== S-Succinylglutathione ==

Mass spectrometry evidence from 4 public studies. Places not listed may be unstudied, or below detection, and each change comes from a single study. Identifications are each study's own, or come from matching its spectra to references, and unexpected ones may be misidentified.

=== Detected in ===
* HK-2 cells (Homo sapiens)  1 study
* 786-O cells (Homo sapiens)  1 study
* 786-M1A cells (Homo sapiens)  1 study
* 786-M2A cells (Homo sapiens)  1 study
* left ventricle (Homo sapiens)  1 study
* kidney epithelial cells (Mus musculus)  1 study
* heart (Mus musculus)  1 study
* kidney (Mus musculus)  1 study
* liver (Mus musculus)  1 study
* lung (Mus musculus)  1 study
* infected red blood cells (Plasmodium falciparum with Homo sapiens)  1 study

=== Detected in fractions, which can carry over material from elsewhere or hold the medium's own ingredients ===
* heart interstitial fluid, interstitial fluid (Mus musculus)  1 study
* liver interstitial fluid, interstitial fluid (Mus musculus)  1 study
* lung interstitial fluid, interstitial fluid (Mus musculus)  1 study

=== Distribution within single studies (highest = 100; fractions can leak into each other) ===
* Mus musculus: lung 100, liver 76, heart 57, kidney 10
* Homo sapiens: HK-2 cells 100, 786-O cells 23, 786-M1A cells 23, 786-M2A cells 19

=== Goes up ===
* Fh1 floxed mouse kidney epithelial cells expressing Cas9; Fh1 knockout vs Fh1 floxed, both with Cas9 only: 74-fold (n=3)
* Fh1 floxed mouse kidney epithelial cells expressing Cas9; Fh1 knockout vs Fh1 floxed, both with Cas9 only: 95-fold (n=3)

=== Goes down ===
* human 786-M1A clear cell renal carcinoma metastatic cells cultured in Plasmax with 2.5% FBS vs human HK2 renal proximal tubule epithelial cells cultured in Plasmax with 2.5% FBS; 786-M1A ccRCC cells vs HK2 renal epithelial cells: 3-fold (n=12)
* human 786-M2A clear cell renal carcinoma metastatic cells cultured in Plasmax with 2.5% FBS vs human HK2 renal proximal tubule epithelial cells cultured in Plasmax with 2.5% FBS; 786-M2A ccRCC cells vs HK2 renal epithelial cells: 3.9-fold (n=12)
* human 786-O clear cell renal carcinoma cells cultured in Plasmax with 2.5% FBS vs human HK2 renal proximal tubule epithelial cells cultured in Plasmax with 2.5% FBS; 786-O ccRCC cells vs HK2 renal epithelial cells: 3.1-fold (n=12)

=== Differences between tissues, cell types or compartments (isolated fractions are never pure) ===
* Mus musculus; kidney vs heart: 7.3-fold lower (n=8)
* Mus musculus interstitial fluid; liver vs heart interstitial fluid: 3.1-fold higher (n=8)
* Mus musculus; lung vs heart: 1.8-fold higher (n=7)